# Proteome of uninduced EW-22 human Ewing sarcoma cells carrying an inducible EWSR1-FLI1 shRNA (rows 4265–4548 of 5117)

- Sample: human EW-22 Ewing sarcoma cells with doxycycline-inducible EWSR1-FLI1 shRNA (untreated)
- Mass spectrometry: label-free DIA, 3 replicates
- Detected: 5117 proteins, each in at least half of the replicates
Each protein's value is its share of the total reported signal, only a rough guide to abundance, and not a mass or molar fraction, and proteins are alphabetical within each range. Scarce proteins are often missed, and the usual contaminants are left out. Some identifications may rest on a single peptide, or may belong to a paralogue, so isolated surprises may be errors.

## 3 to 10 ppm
- AAGAB Alpha- and gamma-adaptin-binding protein p34
- ABCC9 ATP-binding cassette sub-family C member 9
- ACP2 Lysosomal acid phosphatase
- ACSF3 Malonate--CoA ligase ACSF3, mitochondrial
- ACTB Actin, cytoplasmic 1
- ADPRH ADP-ribosylhydrolase ARH1
- AHCYL2 Adenosylhomocysteinase 3
- AK6 Adenylate kinase isoenzyme 6
- AKTIP AKT-interacting protein
- ALG8 Dolichyl pyrophosphate Glc1Man9GlcNAc2 alpha-1,3-glucosyltransferase
- ALKBH5 RNA demethylase ALKBH5
- AMFR E3 ubiquitin-protein ligase AMFR
- ARFIP2 Arfaptin-2
- ARHGAP32 Rho GTPase-activating protein 32
- ARHGEF10 Rho guanine nucleotide exchange factor 10
- ARRB2 Beta-arrestin-2
- ATL1 Atlastin-1
- ATP5F1D ATP synthase F(1) complex subunit delta, mitochondrial
- ATP5IF1 ATPase inhibitor, mitochondrial
- AURKB Aurora kinase B
- B3GLCT Beta-1,3-glucosyltransferase
- BCAR1 Breast cancer anti-estrogen resistance protein 1
- BCL2L1 Bcl-2-like protein 1
- BCL7B B-cell CLL/lymphoma 7 protein family member B
- BOLA2 BolA-like protein 2
- BSDC1 BSD domain-containing protein 1
- C1orf122 Uncharacterized protein C1orf122
- C9orf78 Splicing factor C9orf78
- CAMK2G Calcium/calmodulin-dependent protein kinase type II subunit gamma
- CASP1 Caspase-1
- CASTOR2 Cytosolic arginine sensor for mTORC1 subunit 2
- CAV2 Caveolin-2
- CCDC51 Mitochondrial potassium channel
- CCDC85C Coiled-coil domain-containing protein 85C
- CD320 CD320 antigen
- CDC42EP1 Cdc42 effector protein 1
- CDKAL1 Threonylcarbamoyladenosine tRNA methylthiotransferase
- CHM Rab proteins geranylgeranyltransferase component A 1
- CHRAC1 Chromatin accessibility complex protein 1
- CLIC5 Chloride intracellular channel protein 5
- CLMN Calmin
- CLMP CXADR-like membrane protein
- CLN6 Ceroid-lipofuscinosis neuronal protein 6
- CLP1 Polyribonucleotide 5'-hydroxyl-kinase Clp1
- CNOT4 CCR4-NOT transcription complex subunit 4
- COG3 Conserved oligomeric Golgi complex subunit 3
- CPB1 Carboxypeptidase B
- CPD Carboxypeptidase D
- CPNE4 Copine-4
- CREBBP CREB-binding protein
- CRTC3 CREB-regulated transcription coactivator 3
- CSNK1E Casein kinase I isoform epsilon
- CSRP2 Cysteine and glycine-rich protein 2
- CTSC Dipeptidyl peptidase 1
- CUL7 Cullin-7
- DAPK3 Death-associated protein kinase 3
- DDX31 ATP-dependent DNA helicase DDX31
- DHRS7B Dehydrogenase/reductase SDR family member 7B
- DIAPH2 Protein diaphanous homolog 2
- DNM1 Dynamin-1
- DPY19L1 Protein C-mannosyl-transferase DPY19L1
- DPY30 Protein dpy-30 homolog
- DYNLT1 Dynein light chain Tctex-type 1
- ECHDC3 Enoyl-CoA hydratase domain-containing protein 3, mitochondrial
- EDEM3 ER degradation-enhancing alpha-mannosidase-like protein 3
- EMC10 ER membrane protein complex subunit 10
- EMP3 Epithelial membrane protein 3
- ERC2 ERC protein 2
- ERCC1 DNA excision repair protein ERCC-1
- ERGIC2 Endoplasmic reticulum-Golgi intermediate compartment protein 2
- ETFDH Electron transfer flavoprotein-ubiquinone oxidoreductase, mitochondrial
- FAM8A1 Protein FAM8A1
- FAR1 Fatty acyl-CoA reductase 1
- FBXO44 F-box only protein 44
- FBXW2 F-box/WD repeat-containing protein 2
- FGD1 FYVE, RhoGEF and PH domain-containing protein 1
- FHL5 Four and a half LIM domains protein 5
- FIBP Acidic fibroblast growth factor intracellular-binding protein
- FIG4 Polyphosphoinositide phosphatase
- FLRT2 Leucine-rich repeat transmembrane protein FLRT2
- FYB1 FYN-binding protein 1
- FYCO1 FYVE and coiled-coil domain-containing protein 1
- GCAT 2-amino-3-ketobutyrate coenzyme A ligase, mitochondrial
- GNAS Guanine nucleotide-binding protein G(s) subunit alpha isoforms XLas
- GOLGA7 Golgin subfamily A member 7
- GOLPH3L Golgi phosphoprotein 3-like
- GOPC Golgi-associated PDZ and coiled-coil motif-containing protein
- GPAT4 Glycerol-3-phosphate acyltransferase 4
- GPC6 Glypican-6
- GPN1 GPN-loop GTPase 1
- GSTA2 Glutathione S-transferase A2
- GSTA3 Glutathione S-transferase A3
- GTF2A2 Transcription initiation factor IIA subunit 2
- GTF2E1 General transcription factor IIE subunit 1
- GTPBP6 Putative GTP-binding protein 6
- GXYLT1 Glucoside xylosyltransferase 1
- HABP4 Intracellular hyaluronan-binding protein 4
- HCLS1 Hematopoietic lineage cell-specific protein
- HEXB Beta-hexosaminidase subunit beta
- HKDC1 Hexokinase HKDC1
- HMGXB3 HMG domain-containing protein 3
- HS1BP3 HCLS1-binding protein 3
- HSF1 Heat shock factor protein 1
- HSP90AA5P Putative heat shock protein HSP 90-alpha A5
- ICAM5 Intercellular adhesion molecule 5
- IFIT2 Interferon-induced protein with tetratricopeptide repeats 2
- IFT27 Intraflagellar transport protein 27 homolog
- INO80 Chromatin-remodeling ATPase INO80
- INTS12 Integrator complex subunit 12
- ISG20L2 Interferon-stimulated 20 kDa exonuclease-like 2
- ITPR1 Inositol 1,4,5-trisphosphate-gated calcium channel ITPR1
- ITPRID2 Protein ITPRID2
- KATNA1 Katanin p60 ATPase-containing subunit A1
- KDELR1 ER lumen protein-retaining receptor 1
- KIAA2013 Uncharacterized protein KIAA2013
- KIF20A Kinesin-like protein KIF20A
- KLHL22 Kelch-like protein 22
- KRTCAP2 Dolichyl-diphosphooligosaccharide--protein glycosyltransferase subunit KCP2
- LAMTOR2 Ragulator complex protein LAMTOR2
- LEG1 Protein LEG1 homolog
- LHPP Phospholysine phosphohistidine inorganic pyrophosphate phosphatase
- LIMD1 LIM domain-containing protein 1
- LIMD2 LIM domain-containing protein 2
- LIPA Lysosomal acid lipase/cholesteryl ester hydrolase
- LSAMP Limbic system-associated membrane protein
- LSM1 U6 snRNA-associated Sm-like protein LSm1
- LTBR Tumor necrosis factor receptor superfamily member 3
- LYSMD2 LysM and putative peptidoglycan-binding domain-containing protein 2
- MAEA E3 ubiquitin-protein transferase MAEA
- MAIP1 m-AAA protease-interacting protein 1, mitochondrial
- MALT1 Mucosa-associated lymphoid tissue lymphoma translocation protein 1
- MANBA Beta-mannosidase
- MAP4K5 Mitogen-activated protein kinase kinase kinase kinase 5
- MCRS1 Microspherule protein 1
- MED15 Mediator of RNA polymerase II transcription subunit 15
- MED17 Mediator of RNA polymerase II transcription subunit 17
- MEIS1 Homeobox protein Meis1
- METTL9 Protein-L-histidine N-pros-methyltransferase
- MFAP2 Microfibrillar-associated protein 2
- MKLN1 Muskelin
- MOB2 MOB kinase activator 2
- MOCS3 Adenylyltransferase and sulfurtransferase MOCS3
- MRPL35 Large ribosomal subunit protein bL35m
- MRPL53 Large ribosomal subunit protein mL53
- MRPL54 Large ribosomal subunit protein mL54
- MRPS33 Small ribosomal subunit protein mS33
- MRTFB Myocardin-related transcription factor B
- MT-ND2 NADH-ubiquinone oxidoreductase chain 2
- MTRES1 Mitochondrial transcription rescue factor 1
- MTX3 Metaxin-3
- MYCBP c-Myc-binding protein
- NAB2 NGFI-A-binding protein 2
- NAT14 Probable N-acetyltransferase 14
- NCAM1 Neural cell adhesion molecule 1
- NDUFA2 NADH dehydrogenase [ubiquinone] 1 alpha subcomplex subunit 2
- NDUFB1 NADH dehydrogenase [ubiquinone] 1 beta subcomplex subunit 1
- NDUFB7 NADH dehydrogenase [ubiquinone] 1 beta subcomplex subunit 7
- NEK10 Serine/threonine-protein kinase Nek10
- NFU1 NFU1 iron-sulfur cluster scaffold homolog, mitochondrial
- NOMO2 BOS complex subunit NOMO2
- NOP9 Nucleolar protein 9
- NUDT16L1 Tudor-interacting repair regulator protein
- ORC1 Origin recognition complex subunit 1
- ORC5 Origin recognition complex subunit 5
- OTUD7B OTU domain-containing protein 7B
- P4HA2 Prolyl 4-hydroxylase subunit alpha-2
- PAIP2 Polyadenylate-binding protein-interacting protein 2
- PALS1 Protein PALS1
- PAM16 Mitochondrial import inner membrane translocase subunit TIM16
- PARD3B Partitioning defective 3 homolog B
- PCDH17 Protocadherin-17
- PCLAF PCNA-associated factor
- PDE6D Retinal rod rhodopsin-sensitive cGMP 3',5'-cyclic phosphodiesterase subunit delta
- PEX10 Peroxisome biogenesis factor 10
- PHAX Phosphorylated adapter RNA export protein
- PHF23 PHD finger protein 23
- PHPT1 14 kDa phosphohistidine phosphatase
- PHRF1 PHD and RING finger domain-containing protein 1
- PIP4K2A Phosphatidylinositol 5-phosphate 4-kinase type-2 alpha
- PIP4P2 Type 2 phosphatidylinositol 4,5-bisphosphate 4-phosphatase
- PITPNM1 Membrane-associated phosphatidylinositol transfer protein 1
- PJA2 E3 ubiquitin-protein ligase Praja-2
- PKP2 Plakophilin-2
- PLGRKT Plasminogen receptor (KT)
- POGLUT1 Protein O-glucosyltransferase 1
- POLR2L DNA-directed RNA polymerases I, II, and III subunit RPABC5
- PPP1R2 Protein phosphatase inhibitor 2
- PREPL Prolyl endopeptidase-like
- PRMT3 Protein arginine N-methyltransferase 3
- PRPF39 Pre-mRNA-processing factor 39
- PRRX1 Paired mesoderm homeobox protein 1
- PRXL2B Prostamide/prostaglandin F synthase
- PSEN1 Presenilin-1
- PSMG3 Proteasome assembly chaperone 3
- PSTPIP1 Proline-serine-threonine phosphatase-interacting protein 1
- PTRHD1 Putative peptidyl-tRNA hydrolase PTRHD1
- PVR Poliovirus receptor
- Q6ZSR9 Uncharacterized protein FLJ45252
- QPCTL Glutaminyl-peptide cyclotransferase-like protein
- RAB22A Ras-related protein Rab-22A
- RABGGTA Geranylgeranyl transferase type-2 subunit alpha
- RAF1 RAF proto-oncogene serine/threonine-protein kinase
- RALB Ras-related protein Ral-B
- RANBP10 Ran-binding protein 10
- RASSF2 Ras association domain-containing protein 2
- RBBP9 Serine hydrolase RBBP9
- RBM20 RNA-binding protein 20
- RDH13 Retinol dehydrogenase 13
- REEP6 Receptor expression-enhancing protein 6
- RGS10 Regulator of G-protein signaling 10
- RNF113A E3 ubiquitin-protein ligase RNF113A
- ROCK1 Rho-associated protein kinase 1
- RPAP1 RNA polymerase II-associated protein 1
- RPF1 Ribosome production factor 1
- RPS21 Small ribosomal subunit protein eS21
- RXRA Retinoic acid receptor RXR-alpha
- SAAL1 Protein SAAL1
- SCAF1 Splicing factor, arginine/serine-rich 19
- SCAI Protein SCAI
- SDHC Succinate dehydrogenase cytochrome b560 subunit, mitochondrial
- SECISBP2 Selenocysteine insertion sequence-binding protein 2
- SH3D19 SH3 domain-containing protein 19
- SHB SH2 domain-containing adapter protein B
- SLAIN2 SLAIN motif-containing protein 2
- SLC12A7 Solute carrier family 12 member 7
- SLC12A9 Solute carrier family 12 member 9
- SLC33A1 Acetyl-coenzyme A transporter 1
- SLC43A2 Large neutral amino acids transporter small subunit 4
- SLC48A1 Heme transporter HRG1
- SMAD2 Mothers against decapentaplegic homolog 2
- SMIM7 Small integral membrane protein 7
- SNUPN Snurportin-1
- SPAG5 Sperm-associated antigen 5
- SSC5D Soluble scavenger receptor cysteine-rich domain-containing protein SSC5D
- STARD3NL STARD3 N-terminal-like protein
- STX18 Syntaxin-18
- SUCO SUN domain-containing ossification factor
- SUMO2 Small ubiquitin-related modifier 2
- SUPT4H1 Transcription elongation factor SPT4
- SV2A Synaptic vesicle glycoprotein 2A
- TACC3 Transforming acidic coiled-coil-containing protein 3
- TAPBP Tapasin
- TCEAL4 Transcription elongation factor A protein-like 4
- TGFB2 Transforming growth factor beta-2 proprotein
- THOC7 THO complex subunit 7
- TIMM13 Mitochondrial import inner membrane translocase subunit Tim13
- TMEM168 Transmembrane protein 168
- TMEM179B Transmembrane protein 179B
- TMEM201 Transmembrane protein 201
- TMEM214 Transmembrane protein 214
- TMEM41B Transmembrane protein 41B
- TNFAIP8 Tumor necrosis factor alpha-induced protein 8
- TOX4 TOX high mobility group box family member 4
- TPM2 Tropomyosin beta chain
- TRAPPC1 Trafficking protein particle complex subunit 1
- TRIM23 E3 ubiquitin-protein ligase TRIM23
- TRIM56 E3 ubiquitin-protein ligase TRIM56
- TRIP4 Activating signal cointegrator 1
- TRMT11 tRNA (guanine(10)-N(2))-methyltransferase TRMT11
- TRUB1 Pseudouridylate synthase TRUB1
- TSEN34 tRNA-splicing endonuclease subunit Sen34
- TSPAN14 Tetraspanin-14
- TTC19 Tetratricopeptide repeat protein 19, mitochondrial
- TTI2 TELO2-interacting protein 2
- TTK Dual specificity protein kinase TTK
- TUBG1 Tubulin gamma-1 chain
- UBE2D1 Ubiquitin-conjugating enzyme E2 D1
- UBE2D2 Ubiquitin-conjugating enzyme E2 D2
- UNC119B Protein unc-119 homolog B
- UQCC3 Ubiquinol-cytochrome-c reductase complex assembly factor 3
- UXT Protein UXT
- VAMP7 Vesicle-associated membrane protein 7
- WAC WW domain-containing adapter protein with coiled-coil
- WIZ Protein Wiz
- YEATS2 YEATS domain-containing protein 2
- YIPF6 Protein YIPF6
- YOD1 Ubiquitin thioesterase OTU1
- ZDHHC18 Palmitoyltransferase ZDHHC18
- ZGPAT Zinc finger CCCH-type with G patch domain-containing protein
- ZNF185 Zinc finger protein 185
- ZNF593 Zinc finger protein 593
- ZNF609 Zinc finger protein 609
- ZNF618 Zinc finger protein 618
- ZNRD2 Protein ZNRD2